== TXNDC9, Thioredoxin domain-containing protein 9, Homo sapiens (entries 1 to 218 of 655) ==

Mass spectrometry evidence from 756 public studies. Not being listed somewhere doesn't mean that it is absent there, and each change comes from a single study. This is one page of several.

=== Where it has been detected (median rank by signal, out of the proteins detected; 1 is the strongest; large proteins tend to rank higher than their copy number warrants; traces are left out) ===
* telencephalic organoids: no. 900 of 5900 (1 study)
* Mast97 cells: no. 1200 of 8700 (1 study)
* MAST109 cells: no. 1200 of 8700 (1 study)
* trophectoderm-like cells: no. 1200 of 8600 (1 study)
* urothelial cells (Homo sapiens with BK polyomavirus): no. 1200 of 7500 (1 study)
* renal proximal tubular epithelial cells (Homo sapiens with BK polyomavirus): no. 1200 of 7500 (1 study)
* coronary artery endothelial cells: no. 960 of 4800 (2 studies, 480 to 1400)
* urothelial cells: no. 1200 of 7500 (1 study)
* OCI cells: no. 770 of 2900 (1 study)
* lymphoma cell lines: no. 1400 of 9100 (1 study)
* MelJuSo cells: no. 1200 of 6700 (1 study)
* SK-MEL-147 cells: no. 1400 of 8000 (1 study)
* mammary epithelial and breast cancer cell lines: no. 1000 of 4300 (1 study)
* renal proximal tubular epithelial cells: no. 1400 of 7500 (1 study)
* BLM cells: no. 1400 of 7700 (1 study)
* AML cells: no. 1300 of 6200 (2 studies, 920 to 1600)
* neurons: no. 1300 of 5800 (1 study)
* BJ-5ta cells: no. 1400 of 6400 (1 study)
* cultured breast cell line: no. 1500 of 6900 (1 study)
* 1321N1 cells: no. 1800 of 11000 (1 study)
* double-positive cells: no. 1400 of 5800 (1 study)
* BEAS-2B cells: no. 1300 of 5200 (2 studies, 990 to 1600)
* hematopoietic stem cells: no. 1100 of 3500 (1 study)
* SK-MEL-239 cells: no. 1200 of 4700 (1 study)
* cultured adipocytes: no. 1400 of 6000 (1 study)
* SW1990 cells: no. 1500 of 7000 (1 study)
* K029A cells: no. 1500 of 6600 (1 study)
* SU-DIPGXIII cells: no. 960 of 2600 (1 study)
* endothelial colony forming cells: no. 1700 of 8300 (1 study)
* LM2 cells: no. 1600 of 7400 (1 study)
* AGS cells: no. 1400 of 5300 (3 studies, 1100 to 2200)
* KCNR cells: no. 1800 of 8700 (1 study)
* HAP1 cells: no. 1700 of 7100 (10 studies, middle half 1500 to 1900)
* A431 cells: no. 1800 of 7900 (3 studies, 1300 to 2200)
* neural progenitor cells: no. 1700 of 7300 (3 studies, 1400 to 3000)
* SW480 cells: no. 1800 of 7400 (6 studies, 1400 to 3300)
* brain endothelial cells: no. 1900 of 8500 (1 study)
* HEK293T cells (Homo sapiens with Severe acute respiratory syndrome coronavirus 2): no. 1500 of 5200 (1 study)
* HCT-15 cells: no. 1600 of 5900 (2 studies, 1400 to 1800)
* HUVEC-CS cells: no. 1600 of 5900 (1 study)
* MDA-MB-436 cells: no. 870 of 1600 (1 study)
* ECRF24 cells: no. 1300 of 3300 (1 study)
* hTERT RPE-1 cells: no. 1800 of 7100 (3 studies, 1100 to 2200)
* COR-L24 cells: no. 2000 of 8500 (1 study)
* SK-MEL-28 cells: no. 2300 of 11000 (1 study)
* cancer cell lines: no. 1800 of 6900 (2 studies, 1400 to 2300)
* Panc-1 cells: no. 1700 of 6200 (6 studies, 1000 to 2800)
* aortic endothelial cells: no. 2100 of 8600 (1 study)
* 293T cells (Homo sapiens with Severe acute respiratory syndrome coronavirus 2): no. 1900 of 7600 (1 study)
* skin organoid epidermis: no. 1900 of 7100 (1 study)
* 293T cells: no. 1900 of 7600 (1 study)
* H1792 cells: no. 1200 of 2900 (1 study)
* U937 cells: no. 1700 of 5800 (5 studies, 760 to 3600)
* DU145 cells: no. 1800 of 6200 (2 studies, 1500 to 2100)
* Hep3B2.1-7 cells: no. 1900 of 6600 (1 study)
* PLB-985 cells: no. 1800 of 5900 (1 study)
* embryonic stem cells: no. 1900 of 7200 (5 studies, 1300 to 3000)
* Caki-1 cells: no. 1300 of 3400 (1 study)
* kidney endothelial cells: no. 2100 of 8500 (1 study)
* H1299 cells: no. 2000 of 7300 (3 studies, 810 to 2300)
* Panc 10.05 cells: no. 1700 of 5500 (1 study)
* SNU-423 cells: no. 1900 of 6600 (1 study)
* lung endothelial cells: no. 2200 of 8500 (1 study)
* iPSC-derived midbrain progenitor cells: no. 1900 of 6700 (1 study)
* HT-1080 cells: no. 1700 of 5000 (5 studies, 1200 to 2400)
* SQ20B cells: no. 1300 of 3200 (1 study)
* U1 cells (Homo sapiens with Human immunodeficiency virus 1): no. 1900 of 6400 (1 study)
* RERF-LC-KJ cells: no. 1400 of 3300 (1 study)
* limbal epithelial stem cells: no. 1500 of 4100 (1 study)
* ES-2 cells: no. 1700 of 4800 (1 study)
* BT-549 cells: no. 2000 of 7000 (3 studies, 1800 to 3800)
* RC-K8 cells: no. 2200 of 7800 (1 study)
* OCI-AML5 cells: no. 1900 of 5900 (1 study)
* cardiac endothelial cells: no. 2300 of 8400 (1 study)
* iPSC-derived myoblasts: no. 1900 of 5700 (1 study)
* OCI-Ly1 cells: no. 2200 of 7900 (1 study)
* liver endothelial cells: no. 2300 of 8400 (1 study)
* AC16 cells: no. 2000 of 6500 (2 studies, 1600 to 2400)
* PANC-1 and stellate cell co-culture: no. 1200 of 2200 (1 study)
* HCC1937 cells: no. 1600 of 4100 (1 study)
* blood outgrowth endothelial cells: no. 2300 of 8300 (1 study)
* OMM2.5 cells: no. 1500 of 3400 (1 study)
* ACHN cells: no. 1500 of 3400 (1 study)
* SCC61 cells: no. 1500 of 3300 (1 study)
* brain microvascular endothelial cells: no. 1800 of 4900 (5 studies, 1300 to 2200)
* H9 embryonic stem cells: no. 1700 of 4600 (1 study)
* U2OS cells: no. 2000 of 5900 (16 studies, middle half 1400 to 2300)
* OCI-AML2 cells: no. 2000 of 6100 (1 study)
* MIA PaCa-2 cells: no. 2000 of 6100 (9 studies, middle half 1700 to 2800)
* HMEC-1 cells: no. 1500 of 3300 (1 study)
* A2780 cells: no. 2200 of 7300 (3 studies, 1800 to 3300)
* Caki-2 cells: no. 1500 of 3300 (1 study)
* RPE1 cells: no. 1600 of 3800 (4 studies, 1300 to 2000)
* GAMG cells: no. 2200 of 7000 (2 studies, 1600 to 2800)
* HBEC3-KT cells: no. 1800 of 4600 (1 study)
* HPNE cells: no. 1800 of 4900 (1 study)
* neuroblastoma cells: no. 1600 of 3800 (1 study)
* SW620 cells: no. 2200 of 6700 (4 studies, 2000 to 4000)
* Mono-Mac-6 cells: no. 2000 of 6000 (1 study)
* T47D cells: no. 1900 of 5200 (6 studies, 1100 to 3600)
* induced pluripotent stem cells: no. 2300 of 7500 (16 studies, middle half 1700 to 3200)
* T-ALL cells: no. 2300 of 7500 (1 study)
* CD8+ T cells: no. 1400 of 2900 (1 study)
* mesenchymal stem cells: no. 2200 of 6900 (2 studies, 2000 to 2400)
* induced neurons: no. 2200 of 6700 (4 studies, 1200 to 3800)
* NCI-H1975 cells: no. 2400 of 7900 (1 study)
* ERα-CALUX cells: no. 1800 of 4700 (1 study)
* K562 cells: no. 2100 of 6100 (21 studies, middle half 1900 to 3000)
* SD-1 cells: no. 2000 of 5700 (1 study)
* KG-1 cells: no. 2100 of 6000 (1 study)
* ChiPS4 cells: no. 1700 of 3900 (1 study)
* MM6 cells: no. 2100 of 5900 (1 study)
* A375 cells: no. 2100 of 6200 (10 studies, middle half 1800 to 2600)
* imBMEP-A cells: no. 1600 of 3500 (1 study)
* 143B cells: no. 1800 of 4500 (1 study)
* Burkitt lymphoma tumor: no. 1900 of 4900 (1 study)
* HEL cells: no. 2000 of 5500 (1 study)
* low-grade serous ovarian carcinoma cell lines: no. 2000 of 5500 (1 study)
* SET-2 cells: no. 2100 of 5900 (1 study)
* SaOS-2 cells: no. 2000 of 5400 (2 studies, 1500 to 2500)
* HPAC cells: no. 2200 of 6100 (1 study)
* SUM159PT cells: no. 2100 of 5600 (4 studies, 1200 to 3600)
* OECM-1 cells: no. 2300 of 6700 (1 study)
* JeKo-1 cells: no. 2100 of 5500 (1 study)
* ARPE-19 cells: no. 2300 of 6600 (2 studies, 1700 to 2800)
* iPSC-derived neurons: no. 2300 of 6600 (5 studies, 1500 to 4000)
* T-REx-293 cells: no. 2300 of 7100 (2 studies, 2000 to 2700)
* LS1034 cells: no. 2500 of 7900 (1 study)
* articular chondrocytes: no. 2400 of 7200 (1 study)
* A375R cells: no. 2100 of 5600 (1 study)
* THP-1 cells: no. 2200 of 6100 (10 studies, middle half 1800 to 2500)
* SH-SY5Y cells: no. 2400 of 7100 (13 studies, middle half 2200 to 2600)
* skin fibroblasts: no. 1900 of 4500 (4 studies, 1400 to 2800)
* meibomian gland carcinoma cells: no. 1700 of 3800 (1 study)
* MO3.13 cells: no. 1600 of 3100 (1 study)
* NCI-H23 cells: no. 2100 of 5400 (2 studies, 1200 to 3000)
* OE33 cells: no. 2100 of 5500 (1 study)
* RPTEC/TERT1 cells: no. 1600 of 3300 (2 studies, 1400 to 1900)
* pancreatic cancer cells: no. 2400 of 7000 (2 studies, 2300 to 2500)
* TIG-3 cells: no. 2300 of 6700 (1 study)
* pluripotent stem cells: no. 2200 of 5600 (1 study)
* HEL92.1.7 cells: no. 2200 of 5800 (1 study)
* blood platelets: no. 1700 of 3700 (2 studies, 1400 to 2100)
* U-87 MG cells: no. 2600 of 7900 (2 studies, 2200 to 3000)
* A431/CCKBR cells: no. 1700 of 3500 (1 study)
* EBC-1 cells: no. 2000 of 5000 (2 studies, 1900 to 2200)
* EA.hy926 cells: no. 2600 of 7900 (2 studies, 2400 to 2700)
* glioblastoma cells: no. 2500 of 7200 (3 studies, 2300 to 2600)
* podocytes: no. 1600 of 2900 (1 study)
* NCI-H1650 cells: no. 1700 of 3300 (1 study)
* OPM-2 cells: no. 2600 of 8100 (1 study)
* Expi293F cells: no. 1700 of 3400 (1 study)
* kidney tubular epithelial cells: no. 2800 of 9200 (1 study)
* T24 cells: no. 2200 of 5700 (3 studies, 1700 to 3200)
* iPSC-derived astrocytes (Homo sapiens with JC polyomavirus): no. 2600 of 7600 (1 study)
* NB4 cells: no. 2100 of 4900 (2 studies, 1900 to 2200)
* A1847 cells: no. 2000 of 4400 (1 study)
* AsPC-1 cells: no. 2200 of 5300 (2 studies, 1800 to 2500)
* MDA-MB-231 cells: no. 2100 of 4900 (28 studies, middle half 1900 to 2200)
* MM.1S cells: no. 2300 of 5900 (7 studies, 1800 to 3200)
* JSQ-3 cells: no. 1700 of 3300 (1 study)
* NCI-H838 cells: no. 1700 of 3100 (1 study)
* MD55A3 cells: no. 2600 of 7700 (1 study)
* HaCaT cells: no. 2500 of 7100 (4 studies, 1600 to 4500)
* SeAx cells: no. 1800 of 3500 (1 study)
* LP-1 cells: no. 2700 of 8100 (1 study)
* SEM cells: no. 2700 of 8100 (1 study)
* 1BR3-hTERT cells: no. 2600 of 7400 (1 study)
* NCH82 cells: no. 1500 of 2600 (1 study)
* bronchial epithelial cells (Homo sapiens with Severe acute respiratory syndrome coronavirus 2): no. 2200 of 5400 (1 study)
* HFFF-TERT fibroblasts (Homo sapiens with Vaccinia virus): no. 2500 of 6900 (2 studies, 1700 to 3200)
* Flp-In 293 cells: no. 2600 of 7700 (1 study)
* HaCaT cells (Homo sapiens with Human alphaherpesvirus 1): no. 2300 of 5800 (1 study)
* SK-OV-3 cells: no. 2100 of 4800 (3 studies, 1800 to 2900)
* QBI-293 cells: no. 2500 of 7000 (1 study)
* HEK293T cells: no. 2300 of 5700 (33 studies, middle half 2000 to 2900)
* N/TERT keratinocytes: no. 2100 of 4700 (1 study)
* coronary artery smooth muscle cells: no. 1800 of 3700 (2 studies, 1600 to 2000)
* SIG-M5 cells: no. 2300 of 5800 (1 study)
* RD cells (Homo sapiens with Enterovirus A71): no. 1500 of 2600 (1 study)
* HUVEC: no. 2400 of 6500 (5 studies, 1300 to 3800)
* OVCAR-8 cells: no. 2400 of 6000 (3 studies, 1400 to 2700)
* iPSC-derived midbrain dopaminergic neurons: no. 2500 of 6800 (2 studies, 2000 to 3000)
* A549-ACE2 cells: no. 2300 of 5700 (3 studies, 2300 to 3200)
* BeWo b30 cells: no. 1900 of 4000 (1 study)
* HL-60 cells: no. 2300 of 5700 (3 studies, 1800 to 3300)
* A549 cells (Homo sapiens with Influenza B virus): no. 2200 of 5300 (1 study)
* blastocyst: no. 2300 of 5800 (1 study)
* lung microvascular endothelial cells: no. 2100 of 4600 (1 study)
* TT cells: no. 2800 of 8100 (1 study)
* hESC-derived organoids: no. 2600 of 7200 (1 study)
* A549-ACE2 cells (Homo sapiens with Severe acute respiratory syndrome coronavirus 2): no. 2300 of 5700 (3 studies, 2300 to 3300)
* MCF-7 cells: no. 2500 of 6700 (16 studies, middle half 2300 to 3200)
* liver sinusoidal endothelial cells: no. 2600 of 6800 (1 study)
* HepG2 cells: no. 2700 of 7400 (14 studies, middle half 2100 to 3000)
* prostate cancer cells: no. 3000 of 9600 (1 study)
* HFFF-TERT fibroblasts (Homo sapiens with Human betaherpesvirus 5): no. 2600 of 7000 (2 studies, 2500 to 2600)
* colon cancer cells: no. 2400 of 6100 (1 study)
* melanoma cells: no. 2700 of 7400 (1 study)
* Merkel cell carcinoma xenograft tumor (Homo sapiens with Mus musculus): no. 3200 of 11000 (1 study)
* H441 cells: no. 2700 of 7700 (2 studies, 1800 to 3700)
* HEK293 cells: no. 2600 of 6800 (37 studies, middle half 2200 to 3300)
* UT-7 cells: no. 2400 of 5900 (1 study)
* keratinocytes: no. 2000 of 4200 (5 studies, 1400 to 2400)
* mammary xenograft tumor (Homo sapiens with Mus musculus): no. 2800 of 8100 (1 study)
* IMR-90 cells: no. 2700 of 7500 (1 study)
* Kasumi-1 cells: no. 2400 of 5900 (1 study)
* CD4+ T cells: no. 2200 of 4900 (2 studies, 1300 to 3100)
* PC-3 cells: no. 2600 of 6600 (8 studies, middle half 1900 to 3200)
* OKF6/TERT1 cells: no. 2000 of 4100 (1 study)
* A-498 cells: no. 2300 of 5300 (2 studies, 1500 to 3100)
* HGEK-16 gingival keratinocytes (Homo sapiens with Aggregatibacter actinomycetemcomitans): no. 1800 of 3300 (1 study)
* HFFF-TERT fibroblasts: no. 2600 of 6900 (2 studies, 1800 to 3500)
* Ramos cells: no. 2300 of 5400 (4 studies, 1300 to 2800)
* glioma stem cells: no. 2900 of 8500 (2 studies, 2700 to 3100)
* MDA-MB-468 cells: no. 2500 of 6200 (4 studies, 1900 to 3300)
* cultured cancer cells: no. 2900 of 8300 (1 study)
* stem cell-derived cerebral organoids: no. 2400 of 5600 (1 study)